**Cleavage and polyadenylation specificity factor subunit 2 (CPSF100), Arabidopsis thaliana**

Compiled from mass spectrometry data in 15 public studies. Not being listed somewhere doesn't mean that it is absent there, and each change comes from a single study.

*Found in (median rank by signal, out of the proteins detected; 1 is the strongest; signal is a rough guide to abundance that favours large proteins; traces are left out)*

- leaf  #2000 of 3700 (1 study)
- seed  #3100 of 7800 (1 study)
- root  #3300 of 7600 (3 studies, 3200 to 4700)
- seedling  #3200 of 6000 (4 studies, 2700 to 3800)
- whole plant  #4700 of 8500 (2 studies, 4000 to 5300)

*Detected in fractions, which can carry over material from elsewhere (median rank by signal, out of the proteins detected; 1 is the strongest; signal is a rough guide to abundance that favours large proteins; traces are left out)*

- cultured cells, clathrin-coated vesicles  #1000 of 3400 (1 study)
- cell suspension culture, soluble fraction  #1700 of 6000 (1 study)
- seed, polysomes  #1800 of 6400 (1 study)

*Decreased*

- gnat7 knockout vs wild type — rosette leaves of 7-week-old Arabidopsis thaliana Col-0 plants grown in short days — 2.1x (n=4)
- nitrogen starvation vs control with nitrogen, in atg5 knockout — Arabidopsis thaliana plants — 3.1x (n=4)
- nitrogen starvation vs control with nitrogen, in atg7 knockout — Arabidopsis thaliana plants — 2.1x (n=4)
- nitrogen starvation vs control with nitrogen, in atg8 nine-gene mutant — Arabidopsis thaliana plants — 2.1x (n=4)

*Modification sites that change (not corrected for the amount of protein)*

- S422 phosphorylation (Q9LKF9): phosphite vs phosphate-starved — Arabidopsis thaliana suspension cell cultures — 4.3x lower (n=3)